== sig-7 – Peptidyl-prolyl cis-trans isomerase sig-7 in Caenorhabditis elegans ==

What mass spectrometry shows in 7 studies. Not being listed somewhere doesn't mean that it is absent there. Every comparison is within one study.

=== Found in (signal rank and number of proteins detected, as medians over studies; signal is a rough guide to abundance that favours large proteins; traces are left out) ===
* young adult; no. 2900 of 5400 (1 study)
* whole organism; no. 3100 of 5200 (2 studies, 2800 to 3400)
* whole animal; no. 4000 of 6000 (1 study)

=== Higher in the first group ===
* insoluble protein aggregates from Caenorhabditis elegans | day 6 vs day 0, wild type | 3x (n=3)
* whole adult Caenorhabditis elegans worms fed E. coli HT115 | adult day 12 vs adult day 2, both control RNAi | 1.6x (n=5)

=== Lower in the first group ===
* whole 4-day-old adult Caenorhabditis elegans EG1285 unc-47p::GFP GABAergic reporter worms | 200 µg/mL silica nanoparticles vs water mock control | 2.1x (n=6)

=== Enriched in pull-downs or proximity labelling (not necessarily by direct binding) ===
* oligo(dT) pull-downs from young adult wild-type Caenorhabditis elegans worms | UV-crosslinked vs non-crosslinked oligo(dT) capture, wild type | 24x (n=2)
* oligo(dT) pull-downs from young adult vhl-1(ok161) mutant Caenorhabditis elegans worms | UV-crosslinked vs non-crosslinked oligo(dT) capture, vhl-1(ok161) mutant | 13x (n=2)